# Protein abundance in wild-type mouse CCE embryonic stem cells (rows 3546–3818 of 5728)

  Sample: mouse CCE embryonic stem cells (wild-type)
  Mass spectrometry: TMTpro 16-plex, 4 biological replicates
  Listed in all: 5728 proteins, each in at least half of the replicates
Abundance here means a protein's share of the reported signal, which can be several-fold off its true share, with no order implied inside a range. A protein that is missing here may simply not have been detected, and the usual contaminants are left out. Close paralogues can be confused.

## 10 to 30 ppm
  Aasdhppt – L-aminoadipate-semialdehyde dehydrogenase-phosphopantetheinyl transferase [Q9CQF6]
  Abcc5 – ATP-binding cassette sub-family C member 5 [Q9R1X5]
  Abhd14b – Putative protein-lysine deacylase ABHD14B [Q8VCR7]
  Adat3 – Probable inactive tRNA-specific adenosine deaminase-like protein 3 [Q6PAT0]
  Adgre5 – Adhesion G protein-coupled receptor E5 [Q9Z0M6]
  Adissp – Adipose-secreted signaling protein [Q9D1K7]
  Agap3 – Arf-GAP with GTPase, ANK repeat and PH domain-containing protein 3 [Q8VHH5]
  Ahdc1 – Transcription factor Gibbin [Q6PAL7]
  Alkbh5 – RNA demethylase ALKBH5 [Q3TSG4]
  Ammecr1l – AMMECR1-like protein [Q8JZZ6]
  Ankrd13a – Ankyrin repeat domain-containing protein 13A [Q80UP5]
  Ankrd28 – Serine/threonine-protein phosphatase 6 regulatory ankyrin repeat subunit A [Q505D1]
  Ankzf1 – tRNA endonuclease ANKZF1 [Q80UU1]
  Anxa1 – Annexin A1 [P10107]
  Ap2s1 – AP-2 complex subunit sigma [P62743]
  Ap3s2 – AP-3 complex subunit sigma-2 [Q8BSZ2]
  Arhgap12 – Rho GTPase-activating protein 12 [Q8C0D4]
  Arhgef12 – Rho guanine nucleotide exchange factor 12 [Q8R4H2]
  Asb6 – Ankyrin repeat and SOCS box protein 6 [Q91ZU1]
  Atf6b – Cyclic AMP-dependent transcription factor ATF-6 beta [O35451]
  Atg2b – Autophagy-related protein 2 homolog B [Q80XK6]
  Atpaf2 – ATP synthase mitochondrial F1 complex assembly factor 2 [Q91YY4]
  Atxn3 – Ataxin-3 [Q9CVD2]
  Atxn7l3b – Ataxin-7-like protein 3B [Q3UD01]
  Bag3 – BAG family molecular chaperone regulator 3 [Q9JLV1]
  Bak1 – Bcl-2 homologous antagonist/killer [O08734]
  Baz2a – Bromodomain adjacent to zinc finger domain protein 2A [Q91YE5]
  Bcr – Breakpoint cluster region protein [Q6PAJ1]
  Bicral – BRD4-interacting chromatin-remodeling complex-associated protein-like [Q8CHH5]
  Bora – Protein aurora borealis [Q8BS90]
  Bphl – Serine hydrolase BPHL [Q8R164]
  Brcc3 – Lys-63-specific deubiquitinase BRCC36 [P46737]
  Camsap1 – Calmodulin-regulated spectrin-associated protein 1 [A2AHC3]
  Cars2 – Probable cysteine--tRNA ligase, mitochondrial [Q8BYM8]
  Ccdc12 – Coiled-coil domain-containing protein 12 [Q8R344]
  Cdc45 – Cell division control protein 45 homolog [Q9Z1X9]
  Cep85 – Centrosomal protein of 85 kDa [Q8BMK0]
  Cers2 – Ceramide synthase 2 [Q924Z4]
  Chd6 – Chromodomain-helicase-DNA-binding protein 6 [A3KFM7]
  Chd7 – Chromodomain-helicase-DNA-binding protein 7 [A2AJK6]
  Chka – Choline kinase alpha [O54804]
  Cmtm7 – CKLF-like MARVEL transmembrane domain-containing protein 7 [Q9ESD6]
  Cnep1r1 – Nuclear envelope phosphatase-regulatory subunit 1 [Q3UJ81]
  Cnot4 – CCR4-NOT transcription complex subunit 4 [Q8BT14]
  Coa8 – Cytochrome c oxidase assembly factor 8 [Q9CQW7]
  Cog2 – Conserved oligomeric Golgi complex subunit 2 [Q921L5]
  Cog8 – Conserved oligomeric Golgi complex subunit 8 [Q9JJA2]
  Coil – Coilin [Q5SU73]
  Commd1 – COMM domain-containing protein 1 [Q8K4M5]
  Commd6 – COMM domain-containing protein 6 [Q3V4B5]
  Crbn – Protein cereblon [Q8C7D2]
  Crtap – Cartilage-associated protein [Q9CYD3]
  Ctsl – Procathepsin L [P06797]
  Ctu1 – Cytoplasmic tRNA 2-thiolation protein 1 [Q99J10]
  Cxxc1 – CXXC-type zinc finger protein 1 [Q9CWW7]
  Dcaf13 – DDB1- and CUL4-associated factor 13 [Q6PAC3]
  Dctn3 – Dynactin subunit 3 [Q9Z0Y1]
  Dctpp1 – dCTP pyrophosphatase 1 [Q9QY93]
  Dcun1d5 – DCN1-like protein 5 [Q9CXV9]
  Ddhd2 – Triacylglycerol hydrolase DDHD2 [Q80Y98]
  Ddx56 – Probable ATP-dependent RNA helicase DDX56 [Q9D0R4]
  Degs1 – Sphingolipid delta(4)-desaturase DES1 [O09005]
  Dennd11 – DENN domain-containing protein 11 [Q3UHG7]
  Dnajb2 – DnaJ homolog subfamily B member 2 [Q9QYI5]
  Dnajc6 – Auxilin [Q80TZ3]
  Dock9 – Dedicator of cytokinesis protein 9 [Q8BIK4]
  Dohh – Deoxyhypusine hydroxylase [Q99LN9]
  Dpm1 – Dolichol-phosphate mannosyltransferase subunit 1 [O70152]
  Dpysl5 – Dihydropyrimidinase-related protein 5 [Q9EQF6]
  Edem3 – ER degradation-enhancing alpha-mannosidase-like protein 3 [Q2HXL6]
  Efhd2 – EF-hand domain-containing protein D2 [Q9D8Y0]
  Elp5 – Elongator complex protein 5 [Q99L85]
  Emc10 – ER membrane protein complex subunit 10 [Q3TAS6]
  Ercc2 – General transcription and DNA repair factor IIH helicase subunit XPD [O08811]
  Erlec1 – Endoplasmic reticulum lectin 1 [Q8VEH8]
  Exosc4 – Exosome complex component RRP41 [Q921I9]
  Faim – Fas apoptotic inhibitory molecule 1 [Q9WUD8]
  Fam241b – Protein FAM241B [Q9D882]
  Fam76a – Protein FAM76A [Q922G2]
  Fam83h – Protein FAM83H [Q148V8]
  Farp1 – FERM, ARHGEF and pleckstrin domain-containing protein 1 [F8VPU2]
  Fignl1 – Fidgetin-like protein 1 [Q8BPY9]
  Firrm – FIGNL1-interacting regulator of recombination and mitosis [Q3TQQ9]
  Fnbp1 – Formin-binding protein 1 [Q80TY0]
  Foxj3 – Forkhead box protein J3 [Q8BUR3]
  Foxo3 – Forkhead box protein O3 [Q9WVH4]
  Foxp4 – Forkhead box protein P4 [Q9DBY0]
  Gid8 – Glucose-induced degradation protein 8 homolog [Q9D7M1]
  Golph3l – Golgi phosphoprotein 3-like [Q8R088]
  Gpatch4 – G patch domain-containing protein 4 [Q3TFK5]
  Gpn3 – GPN-loop GTPase 3 [Q9D3W4]
  Gprc5a – Retinoic acid-induced protein 3 [Q8BHL4]
  Grk2 – Beta-adrenergic receptor kinase 1 [Q99MK8]
  Grsf1 – G-rich sequence factor 1 [Q8C5Q4]
  Grtp1 – Growth hormone-regulated TBC protein 1 [Q9D3N8]
  Gtf2a1 – Transcription initiation factor IIA subunit 1 [Q99PM3]
  Gtf3c2 – General transcription factor 3C polypeptide 2 [Q8BL74]
  Haus5 – HAUS augmin-like complex subunit 5 [Q9D786]
  Hdac3 – Histone deacetylase 3 [O88895]
  Hdhd5 – Haloacid dehalogenase-like hydrolase domain-containing 5 [Q91WM2]
  Helz – Probable helicase with zinc finger domain [Q6DFV5]
  Hs1bp3 – HCLS1-binding protein 3 [Q3TC93]
  Hsdl2 – Hydroxysteroid dehydrogenase-like protein 2 [Q2TPA8]
  Hsf1 – Heat shock factor protein 1 [P38532]
  Htt – Huntingtin [P42859]
  Ift172 – Intraflagellar transport protein 172 homolog [Q6VH22]
  Ift56 – Intraflagellar transport protein 56 [Q8BS45]
  Ing4 – Inhibitor of growth protein 4 [Q8C0D7]
  Ints12 – Integrator complex subunit 12 [Q9D168]
  Ints6 – Integrator complex subunit 6 [Q6PCM2]
  Irak3 – Interleukin-1 receptor-associated kinase 3 [Q8K4B2]
  Jpt1 – Jupiter microtubule associated homolog 1 [P97825]
  Kat6b – Histone acetyltransferase KAT6B [Q8BRB7]
  Kdm4c – Lysine-specific demethylase 4C [Q8VCD7]
  Keap1 – Kelch-like ECH-associated protein 1 [Q9Z2X8]
  Kif13a – Kinesin-like protein KIF13A [Q9EQW7]
  Knstrn – Small kinetochore-associated protein [Q9D9Z1]
  Ldlrap1 – Low density lipoprotein receptor adapter protein 1 [Q8C142]
  Lemd3 – Inner nuclear membrane protein Man1 [Q9WU40]
  Lgalsl – Galectin-related protein [Q8VED9]
  Lias – Lipoyl synthase, mitochondrial [Q99M04]
  Lnpk – Endoplasmic reticulum junction formation protein lunapark [Q7TQ95]
  Lpcat3 – Lysophospholipid acyltransferase 5 [Q91V01]
  Lrrc57 – Leucine-rich repeat-containing protein 57 [Q9D1G5]
  Maco1 – Macoilin [Q7TQE6]
  Man2c1 – Alpha-mannosidase 2C1 [Q91W89]
  Map3k4 – Mitogen-activated protein kinase kinase kinase 4 [O08648]
  Max – Protein max [P28574]
  Mbtd1 – MBT domain-containing protein 1 [Q6P5G3]
  Mdk – Midkine [P12025]
  Med15 – Mediator of RNA polymerase II transcription subunit 15 [Q924H2]
  Mettl26 – Methyltransferase-like 26 [Q9DCS2]
  Mettl3 – N(6)-adenosine-methyltransferase catalytic subunit METTL3 [Q8C3P7]
  Mettl6 – tRNA N(3)-cytidine methyltransferase METTL6 [Q8BVH9]
  Mindy1 – Ubiquitin carboxyl-terminal hydrolase MINDY-1 [Q76LS9]
  Morc1 – MORC family CW-type zinc finger protein 1 [Q9WVL5]
  Mphosph8 – M-phase phosphoprotein 8 [Q3TYA6]
  Mrpl28 – Large ribosomal subunit protein bL28m [Q9D1B9]
  Mrpl47 – Large ribosomal subunit protein uL29m [Q8K2Y7]
  Mrpl50 – Large ribosomal subunit protein mL50 [Q8VDT9]
  Mrps18a – Large ribosomal subunit protein mL66 [Q99N85]
  Mrps18b – Small ribosomal subunit protein mS40 [Q99N84]
  Mrps2 – Small ribosomal subunit protein uS2m [Q924T2]
  Msantd2 – Myb/SANT-like DNA-binding domain-containing protein 2 [Q6NZR2]
  Mtfr1l – Mitochondrial fission regulator 1-like [Q9CWE0]
  Mtmr14 – Phosphatidylinositol-3,5-bisphosphate 3-phosphatase MTMR14 [Q8VEL2]
  Mtres1 – Mitochondrial transcription rescue factor 1 [Q9CQF4]
  Mtrr – Methionine synthase reductase [Q8C1A3]
  Mycbp – c-Myc-binding protein [Q9EQS3]
  Nabp1 – SOSS complex subunit B2 [Q8BGW5]
  Nckipsd – NCK-interacting protein with SH3 domain [Q9ESJ4]
  Ndufaf1 – Complex I intermediate-associated protein 30, mitochondrial [Q9CWX2]
  Ndufaf7 – Protein arginine methyltransferase NDUFAF7, mitochondrial [Q9CWG8]
  Ndufc2 – NADH dehydrogenase [ubiquinone] 1 subunit C2 [Q9CQ54]
  Nek9 – Serine/threonine-protein kinase Nek9 [Q8K1R7]
  Nfx1 – Transcriptional repressor NF-X1 [B1AY10]
  Nhp2 – H/ACA ribonucleoprotein complex subunit 2 [Q9CRB2]
  Nop9 – Nucleolar protein 9 [Q8BMC4]
  Npepl1 – Probable aminopeptidase NPEPL1 [Q6NSR8]
  Nt5c2 – Cytosolic purine 5'-nucleotidase [Q3V1L4]
  Nudt1 – Oxidized purine nucleoside triphosphate hydrolase [P53368]
  Nudt3 – Diphosphoinositol polyphosphate phosphohydrolase 1 [Q9JI46]
  Otud7b – OTU domain-containing protein 7B [B2RUR8]
  Paat – ATPase PAAT [Q9D2Q3]
  Pank2 – Pantothenate kinase 2, mitochondrial [Q7M753]
  Paox – Peroxisomal N(1)-acetyl-spermine/spermidine oxidase [Q8C0L6]
  Parn – Poly(A)-specific ribonuclease PARN [Q8VDG3]
  Pcgf2 – Polycomb group RING finger protein 2 [P23798]
  Pdxk – Pyridoxal kinase [Q8K183]
  Pex11b – Peroxisomal membrane protein 11B [Q9Z210]
  Phyh – Phytanoyl-CoA dioxygenase, peroxisomal [O35386]
  Pik3cb – Phosphatidylinositol 4,5-bisphosphate 3-kinase catalytic subunit beta isoform [Q8BTI9]
  Pip4k2c – Phosphatidylinositol 5-phosphate 4-kinase type-2 gamma [Q91XU3]
  Pla2g6 – 85/88 kDa calcium-independent phospholipase A2 [P97819]
  Pnisr – Arginine/serine-rich protein PNISR [A2AJT4]
  Pofut2 – GDP-fucose protein O-fucosyltransferase 2 [Q8VHI3]
  Pogz – Pogo transposable element with ZNF domain [Q8BZH4]
  Polr2g – DNA-directed RNA polymerase II subunit RPB7 [P62488]
  Polr2i – DNA-directed RNA polymerase II subunit RPB9 [P60898]
  Polr3e – DNA-directed RNA polymerase III subunit RPC5 [Q9CZT4]
  Ppfibp1 – Liprin-beta-1 [Q8C8U0]
  Ppig – Peptidyl-prolyl cis-trans isomerase G [A2AR02]
  Praf2 – PRA1 family protein 2 [Q9JIG8]
  Prkag2 – 5'-AMP-activated protein kinase subunit gamma-2 [Q91WG5]
  Prkra – Interferon-inducible double-stranded RNA-dependent protein kinase activator A [Q9WTX2]
  Prmt6 – Protein arginine N-methyltransferase 6 [Q6NZB1]
  Prorp – Mitochondrial ribonuclease P catalytic subunit [Q8JZY4]
  Prp4k – Serine/threonine-protein kinase PRP4 homolog [Q61136]
  Prpf39 – Pre-mRNA-processing factor 39 [Q8K2Z2]
  Psme2 – Proteasome activator complex subunit 2 [P97372]
  Psmg3 – Proteasome assembly chaperone 3 [Q9CZH3]
  Ptbp2 – Polypyrimidine tract-binding protein 2 [Q91Z31]
  Ptcd1 – Pentatricopeptide repeat-containing protein 1, mitochondrial [Q8C2E4]
  Ptgr3 – Prostaglandin reductase-3 [Q8BGC4]
  Ptp4a2 – Protein tyrosine phosphatase type IVA 2 [O70274]
  Qrsl1 – Glutamyl-tRNA(Gln) amidotransferase subunit A, mitochondrial [Q9CZN8]
  Qser1 – Glutamine and serine-rich protein 1 [A0A338P6K9]
  Rabep1 – Rab GTPase-binding effector protein 1 [O35551]
  Ralgps2 – Ras-specific guanine nucleotide-releasing factor RalGPS2 [Q9ERD6]
  Ranbp10 – Ran-binding protein 10 [Q6VN19]
  Rb1cc1 – RB1-inducible coiled-coil protein 1 [Q9ESK9]
  Rbsn – Rabenosyn-5 [Q80Y56]
  Relch – RAB11-binding protein RELCH [Q148V7]
  Rimoc1 – RAB7A-interacting MON1-CCZ1 complex subunit 1 [Q8BR90]
  Riok3 – Serine/threonine-protein kinase RIO3 [Q9DBU3]
  Rnf181 – E3 ubiquitin-protein ligase RNF181 [Q9CY62]
  Rnf214 – RING finger protein 214 [Q8BFU3]
  Romo1 – Reactive oxygen species modulator 1 [P60603]
  Rragc – Ras-related GTP-binding protein C [Q99K70]
  Rxra – Retinoic acid receptor RXR-alpha [P28700]
  Rxrb – Retinoic acid receptor RXR-beta [P28704]
  Sap130 – Histone deacetylase complex subunit SAP130 [Q8BIH0]
  Sap30bp – SAP30-binding protein [Q02614]
  Sec24a – Protein transport protein Sec24A [Q3U2P1]
  Serinc1 – Serine incorporator 1 [Q9QZI8]
  Serinc3 – Serine incorporator 3 [Q9QZI9]
  Sf3b4 – Splicing factor 3B subunit 4 [Q8QZY9]
  Sh3pxd2a – SH3 and PX domain-containing protein 2A [O89032]
  Slc12a2 – Solute carrier family 12 member 2 [P55012]
  Slc12a6 – Solute carrier family 12 member 6 [Q924N4]
  Slc25a10 – Mitochondrial dicarboxylate carrier [Q9QZD8]
  Slc35b2 – Adenosine 3'-phospho 5'-phosphosulfate transporter 1 [Q91ZN5]
  Slc38a1 – Sodium-coupled neutral amino acid symporter 1 [Q8K2P7]
  Slu7 – Pre-mRNA-splicing factor SLU7 [Q8BHJ9]
  Smad3 – Mothers against decapentaplegic homolog 3 [Q8BUN5]
  Smad4 – Mothers against decapentaplegic homolog 4 [P97471]
  Smad5 – Mothers against decapentaplegic homolog 5 [P97454]
  Smarcal1 – SWI/SNF-related matrix-associated actin-dependent regulator of chromatin subfamily A-like protein 1 [Q8BJL0]
  Smpd2 – Sphingomyelin phosphodiesterase 2 [O70572]
  Smyd2 – N-lysine methyltransferase SMYD2 [Q8R5A0]
  Snx16 – Sorting nexin-16 [Q8C080]
  Spdl1 – Protein Spindly [Q923A2]
  Spout1 – 28S rRNA (uridine-N(3))-methyltransferase [Q3UHX9]
  Stambp – STAM-binding protein [Q9CQ26]
  Stk38l – Serine/threonine-protein kinase 38-like [Q7TSE6]
  Stmn3 – Stathmin-3 [O70166]
  Surf6 – Surfeit locus protein 6 [P70279]
  Synj2bp – Synaptojanin-2-binding protein [Q9D6K5]
  Tacc1 – Transforming acidic coiled-coil-containing protein 1 [Q6Y685]
  Taf5 – Transcription initiation factor TFIID subunit 5 [Q8C092]
  Taf6 – Transcription initiation factor TFIID subunit 6 [Q62311]
  Taf6l – TAF6-like RNA polymerase II p300/CBP-associated factor-associated factor 65 kDa subunit 6L [Q8R2K4]
  Tamm41 – Phosphatidate cytidylyltransferase, mitochondrial [Q3TUH1]
  Tax1bp1 – Tax1-binding protein 1 homolog [Q3UKC1]
  Tax1bp3 – Tax1-binding protein 3 [Q9DBG9]
  Tbc1d2 – TBC1 domain family member 2A [B1AVH7]
  Tent4b – Terminal nucleotidyltransferase 4B [Q68ED3]
  Tex2 – Testis-expressed protein 2 [Q6ZPJ0]
  Tfcp2l1 – Transcription factor CP2-like protein 1 [Q3UNW5]
  Thg1l – Probable tRNA(His) guanylyltransferase [Q9CY52]
  Thoc7 – THO complex subunit 7 homolog [Q7TMY4]
  Tjap1 – Tight junction-associated protein 1 [Q9DCD5]
  Tmem11 – Transmembrane protein 11, mitochondrial [Q8BK08]
  Tmem120a – Transmembrane protein 120A [Q8C1E7]
  Tmem30a – Cell cycle control protein 50A [Q8VEK0]
  Tnrc6b – Trinucleotide repeat-containing gene 6B protein [Q8BKI2]
  Trappc5 – Trafficking protein particle complex subunit 5 [Q9CQA1]
  Tspan31 – Tetraspanin-31 [Q9CQ88]
  Tsr2 – Pre-rRNA-processing protein TSR2 homolog [Q8C8T8]
  Tssc4 – U5 small nuclear ribonucleoprotein TSSC4 [Q9JHE7]
  Ttn – Titin [A2ASS6]
  Tubgcp2 – Gamma-tubulin complex component 2 [Q921G8]
  Ubr3 – E3 ubiquitin-protein ligase UBR3 [Q5U430]
  Usp1 – Ubiquitin carboxyl-terminal hydrolase 1 [Q8BJQ2]
  Usp37 – Ubiquitin carboxyl-terminal hydrolase 37 [Q8C0R0]
  Usp45 – Ubiquitin carboxyl-terminal hydrolase 45 [Q8K387]
  Vamp2 – Vesicle-associated membrane protein 2 [P63044]
  Wdr48 – WD repeat-containing protein 48 [Q8BH57]
  Wdr7 – WD repeat-containing protein 7 [Q920I9]
  Xpnpep3 – Xaa-Pro aminopeptidase 3 [B7ZMP1]
  Yif1b – Protein YIF1B [Q9CX30]
  Zfpl1 – Zinc finger protein-like 1 [Q9DB43]
  Znf143 – Zinc finger protein 143 [O70230]